## Glutamyl-meso-diaminopimelic acid

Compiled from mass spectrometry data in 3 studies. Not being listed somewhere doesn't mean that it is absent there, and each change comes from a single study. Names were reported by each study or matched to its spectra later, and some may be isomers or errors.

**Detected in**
• feces (Homo sapiens): 1 study
• colon contents (Mus musculus): 1 study
• feces (microbial community with Homo sapiens): 1 study